Positive-ion lipid profile of azoxymethane-induced rat intestinal tumours

Tumours induced in rats by the carcinogen azoxymethane (AOM) were analysed by reversed-phase LC-MS in positive-ion mode. This mode favours neutral lipids such as triacylglycerols and diacylglycerols, as well as lysophospholipids and sphingomyelins.

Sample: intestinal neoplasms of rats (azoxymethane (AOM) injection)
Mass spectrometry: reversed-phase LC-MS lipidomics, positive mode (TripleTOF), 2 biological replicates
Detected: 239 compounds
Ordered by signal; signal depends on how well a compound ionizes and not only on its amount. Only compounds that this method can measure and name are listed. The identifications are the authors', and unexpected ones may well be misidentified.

| Rank | Molecule |
| --- | --- |
| 1 | TG 48:2 |
| 2 | TG 46:2 |
| 3 | TG 48:3 |
| 4 | TG 46:1 |
| 5 | TG 44:1 |
| 6 | TG 52:3 |
| 7 | LPE 18:0 |
| 8 | TG 54:3 |
| 9 | TG 54:4 |
| 10 | TG 50:2 |
| 11 | TG 52:2 |
| 12 | TG 42:1 |
| 13 | TG 50:3 |
| 14 | TG 48:1 |
| 15 | TG 52:4 |
| 16 | TG 44:2 |
| 17 | TG 42:2 |
| 18 | TG 50:1 |
| 19 | TG 54:5 |
| 20 | TG 46:3 |
| 21 | TG 40:0 |
| 22 | TG 54:2 |
| 23 | PE 38:4 |
| 24 | DG 36:2 |
| 25 | TG 42:0 |
| 26 | TG 52:1 |
| 27 | TG 50:4 |
| 28 | LPC 18:0 |
| 29 | LPC P-18:0 or LPC 18:1 |
| 30 | TG 40:1 |
| 31 | DG 34:2 |
| 32 | TG 52:5 |
| 33 | TG 46:0 |
| 34 | LPE 16:0 |
| 35 | TG 48:0 |
| 36 | DG 36:3 |
| 37 | DG 38:4 |
| 38 | TG 51:2 |
| 39 | PC P-38:3 |
| 40 | TG 50:0 |
| 41 | TG 54:1 |
| 42 | DG 30:1 |
| 43 | TG 54:6 |
| 44 | DG 30:2 |
| 45 | DG 32:1 |
| 46 | PE 36:1 |
| 47 | DG 36:1 |
| 48 | TG 50:5 |
| 49 | TG 51:3 |
| 50 | LPE 22:1 |
| 51 | TG 56:3 |
| 52 | LPE 20:1 |
| 53 | PE 36:2 |
| 54 | TG 56:4 |
| 55 | TG 56:5 |
| 56 | LPE 22:0 |
| 57 | DG 32:0 |
| 58 | TG 56:6 |
| 59 | LPE 20:0 |
| 60 | LPC 20:2 |
| 61 | TG 53:2 |
| 62 | LPC 16:0 |
| 63 | PE P-36:3 |
| 64 | TG 53:3 |
| 65 | TG 56:7 |
| 66 | LPC 22:1 |
| 67 | LPC 14:0 |
| 68 | TG 52:0 |
| 69 | TG 56:2 |
| 70 | DG 32:2 |
| 71 | DG 36:4 |
| 72 | LPC 16:1 |
| 73 | LPE 24:1 |
| 74 | LPC P-20:0 |
| 75 | LPE 24:0 |
| 76 | TG 52:6 |
| 77 | LPC 15:0 |
| 78 | PE 38:3 |
| 79 | LPC 20:0 |
| 80 | LPC 22:0 |
| 81 | LPE 18:2 |
| 82 | TG 51:1 |
| 83 | LPC 22:4 |
| 84 | DG 38:5 |
| 85 | LPC 21:0 |
| 86 | TG 49:2 |
| 87 | PE 40:6 |
| 88 | LPE 17:0 |
| 89 | MG 18:1 |
| 90 | DG 38:3 |
| 91 | DG 34:0 |
| 92 | DG 28:0 |
| 93 | SM 40:2 |
| 94 | TG 49:1 |
| 95 | SM 42:1 |
| 96 | DG 28:1 |
| 97 | DG 40:4 |
| 98 | PC 42:10 |
| 99 | MG 18:2 |
| 100 | TG 55:3 |
| 101 | DG 30:0 |
| 102 | DG 34:3 |
| 103 | DG 38:2 |
| 104 | SM 42:2 |
| 105 | TG 58:3 |
| 106 | TG 58:7 |
| 107 | TG 58:5 |
| 108 | LPE 20:4 |
| 109 | SM 34:2 |
| 110 | TG 58:2 |
| 111 | PC 42:7 |
| 112 | TG 49:3 |
| 113 | LPC 19:0 |
| 114 | DG 40:5 |
| 115 | PE P-38:2 |
| 116 | PE P-34:2 |
| 117 | SM 34:1 |
| 118 | LPC 22:2 |
| 119 | TG 55:2 |
| 120 | TG 53:1 |
| 121 | TG 58:6 |
| 122 | DG 30:3 |
| 123 | TG 53:4 |
| 124 | TG 56:1 |
| 125 | LPC 18:2 |
| 126 | LPC 20:3 |
| 127 | TG 58:8 |
| 128 | DG 40:6 |
| 129 | PC 35:5 |
| 130 | PC 37:6 |
| 131 | LPC 20:5 |
| 132 | LPE 23:0 |
| 133 | DG 28:2 |
| 134 | PC 42:4 |
| 135 | SM 39:1 |
| 136 | PC 39:5 |
| 137 | DG 32:3 |
| 138 | DG 36:0 |
| 139 | TG 53:0 |
| 140 | TG 49:0 |
| 141 | PC 33:3 |
| 142 | SM 43:1 |
| 143 | TG 54:0 |
| 144 | CE 20:4 |
| 145 | DG 40:1 |
| 146 | LPE 21:0 |
| 147 | DG 34:4 |
| 148 | DG 35:2 |
| 149 | DG 38:6 |
| 150 | SM 37:1 |
| 151 | SM 40:1 |
| 152 | PC 34:0 |
| 153 | TG 53:5 |
| 154 | CE 20:5 |
| 155 | DG 26:1 |
| 156 | SM 36:2 |
| 157 | TG 51:4 |
| 158 | SM 36:1 |
| 159 | SM 34:0 |
| 160 | DG 33:1 |
| 161 | LPC 17:1 |
| 162 | LPE 15:0 |
| 163 | SM 43:2 |
| 164 | LPC 23:0 |
| 165 | TG 58:1 |
| 166 | DG 40:3 |
| 167 | LPC 22:5 |
| 168 | TG 55:1 |
| 169 | LPE 22:6 |
| 170 | DG 37:1 |
| 171 | CE 18:2 |
| 172 | PC P-19:0 |
| 173 | TG 57:2 |
| 174 | TG 60:4 |
| 175 | PC 35:6 |
| 176 | PE 36:5 |
| 177 | DG 33:2 |
| 178 | LPC 20:4 |
| 179 | PE 38:7 |
| 180 | SM 32:1 |
| 181 | PC 41:3 |
| 182 | DG 36:5 |
| 183 | SM 41:1 |
| 184 | PE P-32:1 |
| 185 | CE 22:4 |
| 186 | TG 55:4 |
| 187 | PE P-38:0 |
| 188 | SM 41:2 |
| 189 | CE 18:1 |
| 190 | TG 53:6 |
| 191 | PC 42:11 |
| 192 | DG 31:0 |
| 193 | SM 38:1 |
| 194 | DG 33:0 |
| 195 | PC P-36:4 |
| 196 | DG 37:2 |
| 197 | PC P-44:4 |
| 198 | SM 44:2 |
| 199 | DG 32:4 |
| 200 | SM 30:1 |
| 201 | CE 18:3 |
| 202 | PS 38:6 |
| 203 | TG 53:7 |
| 204 | TG 60:13 |
| 205 | TG 55:5 |
| 206 | PC 40:9 |
| 207 | DG 34:6 |
| 208 | SM 33:1 |
| 209 | DG 42:3 |
| 210 | PE 34:4 |
| 211 | CE 20:3 |
| 212 | DG 34:5 |
| 213 | PC 46:5 |
| 214 | TG 55:7 |
| 215 | DG 26:2 |
| 216 | DG 38:7 |
| 217 | LPC 18:3 |
| 218 | DG 35:0 |
| 219 | TG 56:0 |
| 220 | TG 57:1 |
| 221 | DG 40:8 |
| 222 | TG 62:15 |
| 223 | SM 37:2 |
| 224 | DG 36:6 |
| 225 | TG 60:8 |
| 226 | DG 28:3 |
| 227 | TG 60:7 |
| 228 | TG 62:2 |
| 229 | PC 38:7 |
| 230 | CE 22:6 |
| 231 | DG 35:3 |
| 232 | LPC 22:6 |
| 233 | SM 32:2 |
| 234 | DG 32:6 |
| 235 | TG 60:9 |
| 236 | CE 22:5 |
| 237 | CE 16:0 |
| 238 | SM 33:2 |
| 239 | CE 18:0 |

Triacylglycerols dominate, although LPE 18:0 ranks among the top signals. Adjacent fat taken with the tumour may contribute to the triacylglycerol signal.